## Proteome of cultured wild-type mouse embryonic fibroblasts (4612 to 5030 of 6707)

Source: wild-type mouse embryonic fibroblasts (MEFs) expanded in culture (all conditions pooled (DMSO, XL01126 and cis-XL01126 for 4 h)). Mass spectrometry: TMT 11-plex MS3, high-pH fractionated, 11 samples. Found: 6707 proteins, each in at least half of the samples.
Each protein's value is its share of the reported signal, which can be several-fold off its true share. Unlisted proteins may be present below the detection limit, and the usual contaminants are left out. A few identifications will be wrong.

| gene name | protein | share (ppm) |
| --- | --- | --- |
| Tlk2 | Serine/threonine-protein kinase tousled-like 2 | 14 |
| Dnmt3a | DNA (cytosine-5)-methyltransferase 3A | 14 |
| Rel | Proto-oncogene c-Rel | 14 |
| Fadd | FAS-associated death domain protein | 14 |
| Rlim | E3 ubiquitin-protein ligase RLIM | 14 |
| Chtf8 | Chromosome transmission fidelity protein 8 homolog | 14 |
| Cnot7 | CCR4-NOT transcription complex subunit 7 | 14 |
| Znrd2 | Protein ZNRD2 | 14 |
| Psen1 | Presenilin-1 | 14 |
| Leng8 | Leukocyte receptor cluster member 8 homolog | 14 |
| Kdelr1 | ER lumen protein-retaining receptor 1 | 14 |
| Tpst1 | Protein-tyrosine sulfotransferase 1 | 14 |
| Zfand1 | AN1-type zinc finger protein 1 | 14 |
| Gpr180 | Integral membrane protein GPR180 | 14 |
| Dact3 | Dapper homolog 3 | 14 |
| Sumf1 | Formylglycine-generating enzyme | 14 |
| Lrrc42 | Leucine-rich repeat-containing protein 42 | 14 |
| Decr2 | Peroxisomal 2,4-dienoyl-CoA reductase [(3E)-enoyl-CoA-producing] | 14 |
| Nacc1 | Nucleus accumbens-associated protein 1 | 14 |
| Hycc1 | Hyccin | 14 |
| Mtcl2 | Microtubule cross-linking factor 2 | 14 |
| Pnpla2 | Patatin-like phospholipase domain-containing protein 2 | 14 |
| Slfn9 | Schlafen family member 9 | 14 |
| Msra | Mitochondrial peptide methionine sulfoxide reductase | 14 |
| Antxr1 | Anthrax toxin receptor 1 | 14 |
| Dnajc25 | DnaJ homolog subfamily C member 25 | 14 |
| Ttpal | Alpha-tocopherol transfer protein-like | 14 |
| Smarcd2 | SWI/SNF-related matrix-associated actin-dependent regulator of chromatin subfamily D member 2 | 14 |
| Rnf31 | E3 ubiquitin-protein ligase RNF31 | 14 |
| Cacfd1 | Calcium channel flower homolog | 14 |
| Itfg2 | KICSTOR complex protein ITFG2 | 14 |
| Ppp1r8 | Nuclear inhibitor of protein phosphatase 1 | 14 |
| Fsd1 | Fibronectin type III and SPRY domain-containing protein 1 | 14 |
| Plxnb1 | Plexin-B1 | 14 |
| Stk17b | Serine/threonine-protein kinase 17B | 14 |
| Ifrd1 | Interferon-related developmental regulator 1 | 14 |
| Hmgn1 | Non-histone chromosomal protein HMG-14 | 14 |
| Selenoi | Ethanolaminephosphotransferase 1 | 14 |
| Vars2 | Valine--tRNA ligase, mitochondrial | 14 |
| Tgfbi | Transforming growth factor-beta-induced protein ig-h3 | 14 |
| Rabl3 | Rab-like protein 3 | 14 |
| Fhip1b | FHF complex subunit HOOK-interacting protein 1B | 14 |
| Rin3 | Ras and Rab interactor 3 | 14 |
| Gps2 | G protein pathway suppressor 2 | 14 |
| Dhrs13 | Dehydrogenase/reductase SDR family member 13 | 14 |
| Phykpl | 5-phosphohydroxy-L-lysine phospho-lyase | 14 |
| Ndufb9 | NADH dehydrogenase [ubiquinone] 1 beta subcomplex subunit 9 | 14 |
| Ccnh | Cyclin-H | 14 |
| Dmap1 | DNA methyltransferase 1-associated protein 1 | 14 |
| Trabd | TraB domain-containing protein | 14 |
| Ctsf | Cathepsin F | 14 |
| Cd302 | CD302 antigen | 14 |
| Naa40 | N-alpha-acetyltransferase 40 | 14 |
| Etv6 | Transcription factor ETV6 | 13 |
| Gpaa1 | GPI-anchor transamidase component GPAA1 | 13 |
| Eri3 | ERI1 exoribonuclease 3 | 13 |
| Celf2 | CUGBP Elav-like family member 2 | 13 |
| Tnrc6b | Trinucleotide repeat-containing gene 6B protein | 13 |
| Thoc7 | THO complex subunit 7 homolog | 13 |
| Dyrk1a | Dual specificity tyrosine-phosphorylation-regulated kinase 1A | 13 |
| Eef1akmt4/Eef1akmt4-Ece2 | EEF1A lysine methyltransferase 4 | 13 |
| Fbxo38 | F-box only protein 38 | 13 |
| Dcaf1 | DDB1- and CUL4-associated factor 1 | 13 |
| Cyba | Cytochrome b-245 light chain | 13 |
| Slc30a1 | Proton-coupled zinc antiporter SLC30A1 | 13 |
| Lrrc41 | Leucine-rich repeat-containing protein 41 | 13 |
| E2f4 | Transcription factor E2F4 | 13 |
| Ddx51 | ATP-dependent RNA helicase DDX51 | 13 |
| Alg9 | Alpha-1,2-mannosyltransferase ALG9 | 13 |
| Fes | Tyrosine-protein kinase Fes/Fps | 13 |
| Txndc11 | Thioredoxin domain-containing protein 11 | 13 |
| Atxn3 | Ataxin-3 | 13 |
| Alas1 | 5-aminolevulinate synthase, non-specific, mitochondrial | 13 |
| Eif1ad | Probable RNA-binding protein EIF1AD | 13 |
| Fibp | Acidic fibroblast growth factor intracellular-binding protein | 13 |
| Mrpl2 | Large ribosomal subunit protein uL2m | 13 |
| Ctbs | Di-N-acetylchitobiase | 13 |
| Hirip3 | HIRA-interacting protein 3 | 13 |
| Alg10b | Dol-P-Glc:Glc(2)Man(9)GlcNAc(2)-PP-Dol alpha-1,2-glucosyltransferase | 13 |
| Nek1 | Serine/threonine-protein kinase Nek1 | 13 |
| Chd5 | Chromodomain-helicase-DNA-binding protein 5 | 13 |
| Arl15 | ADP-ribosylation factor-like protein 15 | 13 |
| Chac2 | Putative glutathione-specific gamma-glutamylcyclotransferase 2 | 13 |
| Armcx1 | Armadillo repeat-containing X-linked protein 1 | 13 |
| Pex11b | Peroxisomal membrane protein 11B | 13 |
| Ndufb8 | NADH dehydrogenase [ubiquinone] 1 beta subcomplex subunit 8, mitochondrial | 13 |
| Ptx3 | Pentraxin-related protein PTX3 | 13 |
| Mrps14 | Small ribosomal subunit protein uS14m | 13 |
| FRRS1 | Ferric-chelate reductase 1 | 13 |
| Rps19bp1 | Active regulator of SIRT1 | 13 |
| Acad10 | Acyl-CoA dehydrogenase family member 10 | 13 |
| Uqcc2 | Ubiquinol-cytochrome c reductase complex assembly factor 2 | 13 |
| Chst12 | Carbohydrate sulfotransferase 12 | 13 |
| Fsip2 | Fibrous sheath-interacting protein 2 | 13 |
| Sh2b1 | SH2B adapter protein 1 | 13 |
| Ext1 | Exostosin-1 | 13 |
| Fam20b | Glycosaminoglycan xylosylkinase | 13 |
| Hbegf | Proheparin-binding EGF-like growth factor | 13 |
| Fam193a | Protein FAM193A | 13 |
| Hint3 | Adenosine 5'-monophosphoramidase HINT3 | 13 |
| Ppp1r2 | Protein phosphatase inhibitor 2 | 13 |
| Pank3 | Pantothenate kinase 3 | 13 |
| Tp53rkb | EKC/KEOPS complex subunit Tp53rkb | 13 |
| Ints2 | Integrator complex subunit 2 | 13 |
| Ranbp10 | Ran-binding protein 10 | 13 |
| Ubac2 | Ubiquitin-associated domain-containing protein 2 | 13 |
| Zbtb11 | Zinc finger and BTB domain-containing protein 11 | 13 |
| Txndc15 | Thioredoxin domain-containing protein 15 | 13 |
| Ssh1 | Protein phosphatase Slingshot homolog 1 | 13 |
| Golm1 | Golgi membrane protein 1 | 13 |
| Ei24 | Etoposide-induced protein 2.4 | 13 |
| Bloc1s1 | Biogenesis of lysosome-related organelles complex 1 subunit 1 | 13 |
| Unc119b | Protein unc-119 homolog B | 13 |
| Rngtt | mRNA-capping enzyme | 13 |
| Clasrp | CLK4-associating serine/arginine rich protein | 13 |
| Wdr13 | WD repeat-containing protein 13 | 13 |
| Mex3d | RNA-binding protein MEX3D | 13 |
| Lama2 | Laminin subunit alpha-2 | 13 |
| Bmp2k | BMP-2-inducible protein kinase | 13 |
| Irak4 | Interleukin-1 receptor-associated kinase 4 | 13 |
| Hdhd5 | Haloacid dehalogenase-like hydrolase domain-containing 5 | 13 |
| Col14a1 | Collagen alpha-1(XIV) chain | 13 |
| Dnajc24 | DnaJ homolog subfamily C member 24 | 13 |
| Cars2 | Probable cysteine--tRNA ligase, mitochondrial | 13 |
| Rnaseh2b | Ribonuclease H2 subunit B | 13 |
| Crocc | Rootletin | 13 |
| Pdp1 | [Pyruvate dehydrogenase [acetyl-transferring]]-phosphatase 1, mitochondrial | 13 |
| Chaf1b | Chromatin assembly factor 1 subunit B | 13 |
| Sde2 | Splicing regulator SDE2 | 13 |
| Aamdc | Mth938 domain-containing protein | 13 |
| Pnpla8 | Calcium-independent phospholipase A2-gamma | 13 |
| Dvl1 | Segment polarity protein dishevelled homolog DVL-1 | 13 |
| Stard4 | StAR-related lipid transfer protein 4 | 13 |
| Slx9 | Ribosome biogenesis protein SLX9 homolog | 13 |
| Tmco3 | Transmembrane and coiled-coil domain-containing protein 3 | 13 |
| Snx14 | Sorting nexin-14 | 13 |
| Setd1a | Histone-lysine N-methyltransferase SETD1A | 13 |
| Ngly1 | Peptide-N(4)-(N-acetyl-beta-glucosaminyl)asparagine amidase | 13 |
| Sufu | Suppressor of fused homolog | 13 |
| Stx16 | Syntaxin-16 | 13 |
| Q8C5K5 | Uncharacterized protein CXorf38 homolog | 13 |
| Rnf123 | E3 ubiquitin-protein ligase RNF123 | 12 |
| Nlrx1 | NLR family member X1 | 12 |
| Q5EBG8 | Uncharacterized protein C1orf50 homolog | 12 |
| Nudt17 | m7GpppN-mRNA hydrolase NUDT17 | 12 |
| Galns | N-acetylgalactosamine-6-sulfatase | 12 |
| Mkln1 | Muskelin | 12 |
| Ecd | Protein ecdysoneless homolog | 12 |
| Taf6 | Transcription initiation factor TFIID subunit 6 | 12 |
| Fdx1 | Adrenodoxin, mitochondrial | 12 |
| Tdrd7 | Tudor domain-containing protein 7 | 12 |
| Ermp1 | Endoplasmic reticulum metallopeptidase 1 | 12 |
| Dapk2 | Death-associated protein kinase 2 | 12 |
| Ercc2 | General transcription and DNA repair factor IIH helicase subunit XPD | 12 |
| Cers6 | Ceramide synthase 6 | 12 |
| Ppp4r3b | Serine/threonine-protein phosphatase 4 regulatory subunit 3B | 12 |
| Hdgfl3 | Hepatoma-derived growth factor-related protein 3 | 12 |
| Ehd3 | EH domain-containing protein 3 | 12 |
| Map3k3 | Mitogen-activated protein kinase kinase kinase 3 | 12 |
| Hdac3 | Histone deacetylase 3 | 12 |
| Mcl1 | Induced myeloid leukemia cell differentiation protein Mcl-1 homolog | 12 |
| Tle1 | Transducin-like enhancer protein 1 | 12 |
| Ifitm3 | Interferon-induced transmembrane protein 3 | 12 |
| Mrpl53 | Large ribosomal subunit protein mL53 | 12 |
| Gcat | 2-amino-3-ketobutyrate coenzyme A ligase, mitochondrial | 12 |
| Ep400 | E1A-binding protein p400 | 12 |
| Arid1b | AT-rich interactive domain-containing protein 1B | 12 |
| Lsm14b | Protein LSM14 homolog B | 12 |
| Slc8a1 | Sodium/calcium exchanger 1 | 12 |
| Rab3d | Ras-related protein Rab-3D | 12 |
| Q3UE31 | Uncharacterized protein KIAA0930 homolog | 12 |
| Timm21 | Mitochondrial import inner membrane translocase subunit Tim21 | 12 |
| Frs2 | Fibroblast growth factor receptor substrate 2 | 12 |
| Alkbh6 | Probable RNA/DNA demethylase ALKBH6 | 12 |
| Znf512 | Zinc finger protein 512 | 12 |
| Slc1a5 | Neutral amino acid transporter B(0) | 12 |
| Gabpb1 | GA-binding protein subunit beta-1 | 12 |
| Rabepk | Rab9 effector protein with kelch motifs | 12 |
| Arhgap12 | Rho GTPase-activating protein 12 | 12 |
| Cep41 | Centrosomal protein of 41 kDa | 12 |
| Ago3 | Protein argonaute-3 | 12 |
| Plau | Urokinase-type plasminogen activator | 12 |
| Dync2h1 | Cytoplasmic dynein 2 heavy chain 1 | 12 |
| Tmem168 | Transmembrane protein 168 | 12 |
| Nek6 | Serine/threonine-protein kinase Nek6 | 12 |
| Phip | PH-interacting protein | 12 |
| Mlst8 | Target of rapamycin complex subunit LST8 | 12 |
| Mrps2 | Small ribosomal subunit protein uS2m | 12 |
| Mocs1 | Molybdenum cofactor biosynthesis protein 1 | 12 |
| Srebf2 | Sterol regulatory element-binding protein 2 | 12 |
| Nelfe | Negative elongation factor E | 12 |
| Tank | TRAF family member-associated NF-kappa-B activator | 12 |
| Smc6 | Structural maintenance of chromosomes protein 6 | 12 |
| Taf2 | Transcription initiation factor TFIID subunit 2 | 12 |
| Asb3 | Ankyrin repeat and SOCS box protein 3 | 12 |
| Tnfrsf23 | Tumor necrosis factor receptor superfamily member 23 | 12 |
| Suco | SUN domain-containing ossification factor | 12 |
| Prkag2 | 5'-AMP-activated protein kinase subunit gamma-2 | 12 |
| Gprc5a | Retinoic acid-induced protein 3 | 12 |
| Sh3rf1 | E3 ubiquitin-protein ligase SH3RF1 | 12 |
| Tgfbrap1 | Transforming growth factor-beta receptor-associated protein 1 | 12 |
| Nhlrc3 | NHL repeat-containing protein 3 | 12 |
| Jcad | Junctional cadherin 5-associated protein | 12 |
| Scrn3 | Secernin-3 | 12 |
| Znf346 | Zinc finger protein 346 | 12 |
| Large1 | Xylosyl- and glucuronyltransferase LARGE1 | 12 |
| Lztr1 | Leucine-zipper-like transcriptional regulator 1 | 12 |
| Cdkn2a | Tumor suppressor ARF | 12 |
| Tmem106b | Transmembrane protein 106B | 12 |
| Steep1 | STING ER exit protein | 12 |
| Nsd2 | Histone-lysine N-methyltransferase NSD2 | 12 |
| Rrp36 | Ribosomal RNA processing protein 36 homolog | 12 |
| Smpd1 | Sphingomyelin phosphodiesterase | 12 |
| Bid | BH3-interacting domain death agonist | 12 |
| Klhl42 | Kelch-like protein 42 | 12 |
| Fhdc1 | FH2 domain-containing protein 1 | 12 |
| Atg13 | Autophagy-related protein 13 | 12 |
| Scai | Protein SCAI | 12 |
| Rps6ka1 | Ribosomal protein S6 kinase alpha-1 | 12 |
| Ptprg | Receptor-type tyrosine-protein phosphatase gamma | 12 |
| Nfkbib | NF-kappa-B inhibitor beta | 12 |
| Urgcp | Up-regulator of cell proliferation | 12 |
| C2cd2 | C2 domain-containing protein 2 | 12 |
| Cnot11 | CCR4-NOT transcription complex subunit 11 | 12 |
| Lgalsl | Galectin-related protein | 12 |
| Kdm5b | Lysine-specific demethylase 5B | 12 |
| Stx11 | Syntaxin-11 | 12 |
| Zfyve16 | Zinc finger FYVE domain-containing protein 16 | 12 |
| Fcgrt | IgG receptor FcRn large subunit p51 | 12 |
| Rabggtb | Geranylgeranyl transferase type-2 subunit beta | 12 |
| Rchy1 | RING finger and CHY zinc finger domain-containing protein 1 | 12 |
| Endog | Endonuclease G, mitochondrial | 12 |
| Keap1 | Kelch-like ECH-associated protein 1 | 12 |
| Odc1 | Ornithine decarboxylase | 12 |
| Ccnd1 | G1/S-specific cyclin-D1 | 11 |
| Tbc1d22a | TBC1 domain family member 22A | 11 |
| Ndufaf5 | Arginine-hydroxylase NDUFAF5, mitochondrial | 11 |
| Tubal3 | Tubulin alpha chain-like 3 | 11 |
| Gcdh | Glutaryl-CoA dehydrogenase, mitochondrial | 11 |
| Trir | Telomerase RNA component interacting RNase | 11 |
| Ddx3y | ATP-dependent RNA helicase DDX3Y | 11 |
| Sgce | Epsilon-sarcoglycan | 11 |
| Ngdn | Neuroguidin | 11 |
| Hspb8 | Heat shock protein beta-8 | 11 |
| Llph | Protein LLP homolog | 11 |
| Prkd2 | Serine/threonine-protein kinase D2 | 11 |
| Tnfaip1 | BTB/POZ domain-containing adapter for CUL3-mediated RhoA degradation protein 2 | 11 |
| Med6 | Mediator of RNA polymerase II transcription subunit 6 | 11 |
| Letmd1 | LETM1 domain-containing protein 1 | 11 |
| Katnal1 | Katanin p60 ATPase-containing subunit A-like 1 | 11 |
| Slc25a17 | Peroxisomal membrane protein PMP34 | 11 |
| Plekha1 | Pleckstrin homology domain-containing family A member 1 | 11 |
| Ciao3 | Cytosolic iron-sulfur assembly component 3 | 11 |
| Dr1 | Protein Dr1 | 11 |
| Tspan14 | Tetraspanin-14 | 11 |
| Sp3 | Transcription factor Sp3 | 11 |
| Mnat1 | CDK-activating kinase assembly factor MAT1 | 11 |
| Ankmy2 | Ankyrin repeat and MYND domain-containing protein 2 | 11 |
| Ociad2 | OCIA domain-containing protein 2 | 11 |
| Ube2b | Ubiquitin-conjugating enzyme E2 B | 11 |
| Dtd2 | D-aminoacyl-tRNA deacylase 2 | 11 |
| Rpia | Ribose-5-phosphate isomerase | 11 |
| Rfc3 | Replication factor C subunit 3 | 11 |
| Atg101 | Autophagy-related protein 101 | 11 |
| Ndufaf3 | NADH dehydrogenase [ubiquinone] 1 alpha subcomplex assembly factor 3 | 11 |
| Tm9sf1 | Transmembrane 9 superfamily member 1 | 11 |
| Kat7 | Histone acetyltransferase KAT7 | 11 |
| Arid2 | AT-rich interactive domain-containing protein 2 | 11 |
| Tmem115 | Transmembrane protein 115 | 11 |
| Efnb1 | Ephrin-B1 | 11 |
| Tomm5 | Mitochondrial import receptor subunit TOM5 homolog | 11 |
| Agpat3 | 1-acyl-sn-glycerol-3-phosphate acyltransferase gamma | 11 |
| Q3TTL0 | Uncharacterized protein C3orf38 homolog | 11 |
| Crbn | Protein cereblon | 11 |
| St3gal5 | Lactosylceramide alpha-2,3-sialyltransferase | 11 |
| Parl | Presenilin-associated rhomboid-like protein, mitochondrial | 11 |
| Gpatch11 | G patch domain-containing protein 11 | 11 |
| Smad3 | Mothers against decapentaplegic homolog 3 | 11 |
| Pik3r2 | Phosphatidylinositol 3-kinase regulatory subunit beta | 11 |
| Dipk2a | Divergent protein kinase domain 2A | 11 |
| Alkbh3 | Alpha-ketoglutarate-dependent dioxygenase alkB homolog 3 | 11 |
| Alg13 | UDP-N-acetylglucosamine transferase subunit ALG13 | 11 |
| Eno2 | Gamma-enolase | 11 |
| Sypl1 | Synaptophysin-like protein 1 | 11 |
| Smoc2 | SPARC-related modular calcium-binding protein 2 | 11 |
| Fgfr1op2 | FGFR1 oncogene partner 2 homolog | 11 |
| Cnot4 | CCR4-NOT transcription complex subunit 4 | 11 |
| Fv1 | Friend virus susceptibility protein 1 | 11 |
| Ccnt1 | Cyclin-T1 | 11 |
| Traf5 | TNF receptor-associated factor 5 | 11 |
| Romo1 | Reactive oxygen species modulator 1 | 11 |
| Mrtfa | Myocardin-related transcription factor A | 11 |
| Mga | MAX gene-associated protein | 11 |
| Pak4 | Serine/threonine-protein kinase PAK 4 | 11 |
| Ggact | Gamma-glutamylaminecyclotransferase | 11 |
| Gbp2 | Guanylate-binding protein 2 | 11 |
| Aldh5a1 | Succinate-semialdehyde dehydrogenase, mitochondrial | 11 |
| Trim24 | Transcription intermediary factor 1-alpha | 11 |
| Slc4a4 | Electrogenic sodium bicarbonate cotransporter 1 | 11 |
| Gtf3c2 | General transcription factor 3C polypeptide 2 | 11 |
| Ralbp1 | RalA-binding protein 1 | 11 |
| Hps6 | BLOC-2 complex member HPS6 | 11 |
| Suds3 | Sin3 histone deacetylase corepressor complex component SDS3 | 11 |
| Dmpk | Myotonin-protein kinase | 11 |
| Capn7 | Calpain-7 | 11 |
| Extl3 | Exostosin-like 3 | 11 |
| Gab1 | GRB2-associated-binding protein 1 | 11 |
| Uqcr10 | Cytochrome b-c1 complex subunit 9 | 11 |
| Itga7 | Integrin alpha-7 | 11 |
| Snx16 | Sorting nexin-16 | 11 |
| Zc3hc1 | Zinc finger C3HC-type protein 1 | 11 |
| Slc35b2 | Adenosine 3'-phospho 5'-phosphosulfate transporter 1 | 11 |
| Nuak1 | NUAK family SNF1-like kinase 1 | 11 |
| Lrch2 | Leucine-rich repeat and calponin homology domain-containing protein 2 | 11 |
| Pyroxd1 | Pyridine nucleotide-disulfide oxidoreductase domain-containing protein 1 | 11 |
| Isca1 | Iron-sulfur cluster assembly 1 homolog, mitochondrial | 11 |
| Mrps18b | Small ribosomal subunit protein mS40 | 11 |
| Atp11b | Phospholipid-transporting ATPase IF | 11 |
| Gna12 | Guanine nucleotide-binding protein subunit alpha-12 | 11 |
| Tapbpl | Tapasin-related protein | 11 |
| Gpr39 | G-protein coupled receptor 39 | 11 |
| Ptcd2 | Pentatricopeptide repeat-containing protein 2, mitochondrial | 11 |
| Phka1 | Phosphorylase b kinase regulatory subunit alpha, skeletal muscle isoform | 11 |
| Mospd1 | Motile sperm domain-containing protein 1 | 11 |
| Isca2 | Iron-sulfur cluster assembly 2 homolog, mitochondrial | 11 |
| Oxr1 | Oxidation resistance protein 1 | 11 |
| Gprin3 | G protein-regulated inducer of neurite outgrowth 3 | 11 |
| Mocs2 | Molybdopterin synthase sulfur carrier subunit | 11 |
| Wdr41 | WD repeat-containing protein 41 | 11 |
| Cactin | Splicing factor Cactin | 11 |
| Tsku | Tsukushi | 11 |
| Rgl3 | Ral guanine nucleotide dissociation stimulator-like 3 | 11 |
| Cgref1 | Cell growth regulator with EF hand domain protein 1 | 11 |
| Nrbp2 | Nuclear receptor-binding protein 2 | 11 |
| Rad17 | Cell cycle checkpoint protein RAD17 | 11 |
| Q3TQI7 | Splicing factor C9orf78 homolog | 11 |
| Sharpin | Sharpin | 11 |
| Cibar1 | CBY1-interacting BAR domain-containing protein 1 | 11 |
| Mast2 | Microtubule-associated serine/threonine-protein kinase 2 | 11 |
| Nup35 | Nucleoporin NUP35 | 11 |
| Slc30a9 | Proton-coupled zinc antiporter SLC30A9, mitochondrial | 11 |
| Slc30a7 | Zinc transporter 7 | 11 |
| Chka | Choline kinase alpha | 11 |
| Rps6kb1 | Ribosomal protein S6 kinase beta-1 | 10 |
| Tk1 | Thymidine kinase, cytosolic | 10 |
| Prpf18 | Pre-mRNA-splicing factor 18 | 10 |
| Lrp6 | Low-density lipoprotein receptor-related protein 6 | 10 |
| Hsdl1 | Inactive hydroxysteroid dehydrogenase-like protein 1 | 10 |
| Ccdc167 | Coiled-coil domain-containing protein 167 | 10 |
| Trmt11 | tRNA (guanine(10)-N(2))-methyltransferase TRMT11 | 10 |
| Actr6 | Actin-related protein 6 | 10 |
| Usp33 | Ubiquitin carboxyl-terminal hydrolase 33 | 10 |
| Tsr2 | Pre-rRNA-processing protein TSR2 homolog | 10 |
| Mtmr1 | Phosphatidylinositol-3-phosphate phosphatase MTMR1 | 10 |
| Khdc4 | KH homology domain-containing protein 4 | 10 |
| Phf10 | PHD finger protein 10 | 10 |
| Aff4 | AF4/FMR2 family member 4 | 10 |
| Tmem260 | Protein O-mannosyl-transferase TMEM260 | 10 |
| Supt4h1b/Supt4h1a | Transcription elongation factor SPT4-B | 10 |
| Stard3nl | STARD3 N-terminal-like protein | 10 |
| Homer1 | Homer protein homolog 1 | 10 |
| Map3k4 | Mitogen-activated protein kinase kinase kinase 4 | 10 |
| Ada | Adenosine deaminase | 10 |
| Exosc9 | Exosome complex component RRP45 | 10 |
| Slc38a1 | Sodium-coupled neutral amino acid symporter 1 | 10 |
| Sema3a | Semaphorin-3A | 10 |
| Ccdc97 | Coiled-coil domain-containing protein 97 | 10 |
| Zcchc9 | Zinc finger CCHC domain-containing protein 9 | 10 |
| Cdc42bpg | Serine/threonine-protein kinase MRCK gamma | 10 |
| Mief1 | Mitochondrial dynamics protein MID51 | 10 |
| Ints15 | Integrator complex subunit 15 | 10 |
| Bmpr2 | Bone morphogenetic protein receptor type-2 | 10 |
| Mllt3 | Protein AF-9 | 10 |
| Pomgnt1 | Protein O-linked-mannose beta-1,2-N-acetylglucosaminyltransferase 1 | 10 |
| Rsrc2 | Arginine/serine-rich coiled-coil protein 2 | 10 |
| Arb2a | Cotranscriptional regulator ARB2A | 10 |
| Gstcd | Glutathione S-transferase C-terminal domain-containing protein | 10 |
| Fbxl8 | F-box/LRR-repeat protein 8 | 10 |
| Ints10 | Integrator complex subunit 10 | 10 |
| Wiz | Protein Wiz | 10 |
| Eya3 | Protein phosphatase EYA3 | 10 |
| Gabarapl1 | Gamma-aminobutyric acid receptor-associated protein-like 1 | 10 |
| Fabp3 | Fatty acid-binding protein, heart | 10 |
| Alkbh8 | tRNA (carboxymethyluridine(34)-5-O)-methyltransferase ALKBH8 | 10 |
| Selenoo | Protein adenylyltransferase SelO, mitochondrial | 10 |
| Patl1 | Protein PAT1 homolog 1 | 10 |
| Gpd1l | Glycerol-3-phosphate dehydrogenase 1-like protein | 10 |
| Tsc22d4 | TSC22 domain family protein 4 | 10 |
| Brd7 | Bromodomain-containing protein 7 | 10 |
| Nsun5 | 28S rRNA (cytosine-C(5))-methyltransferase | 10 |
| Surf2 | Surfeit locus protein 2 | 10 |
| Wdr55 | WD repeat-containing protein 55 | 10 |
| Eri1 | 3'-5' exoribonuclease 1 | 10 |
| Hmg20a | High mobility group protein 20A | 10 |
| Pdzd11 | PDZ domain-containing protein 11 | 10 |
| Klhl26 | Kelch-like protein 26 | 10 |
| Serhl | Serine hydrolase-like protein | 10 |
| Rab2b | Ras-related protein Rab-2B | 10 |
| Pde4d | 3',5'-cyclic-AMP phosphodiesterase 4D | 10 |
| Ttyh3 | Protein tweety homolog 3 | 10 |
| Bacc1 | BPTF-associated chromatin complex component 1 | 10 |
| Rnaseh2a | Ribonuclease H2 subunit A | 10 |
| Dnajc21 | DnaJ homolog subfamily C member 21 | 10 |
| Tmem11 | Transmembrane protein 11, mitochondrial | 10 |
| Hook2 | Protein Hook homolog 2 | 10 |
| Ythdc1 | YTH domain-containing protein 1 | 10 |
| Fuca1 | Tissue alpha-L-fucosidase | 10 |
| Slc30a5 | Proton-coupled zinc antiporter SLC30A5 | 10 |
| Mkrn2 | E3 ubiquitin-protein ligase makorin-2 | 10 |
| Slc20a1 | Sodium-dependent phosphate transporter 1 | 10 |
| Ttc38 | Tetratricopeptide repeat protein 38 | 10 |
| Lipt1 | Lipoyl amidotransferase LIPT1, mitochondrial | 10 |
| Q3U6N9 | UPF0488 protein C8orf33 homolog | 10 |
| Mrps21 | Small ribosomal subunit protein bS21m | 10 |
| Stk16 | Serine/threonine-protein kinase 16 | 10 |
| Cbfb | Core-binding factor subunit beta | 10 |
| Mpv17 | Mitochondrial inner membrane protein Mpv17 | 10 |
| Abl1 | Tyrosine-protein kinase ABL1 | 10 |
| Dph5 | Diphthine methyl ester synthase | 10 |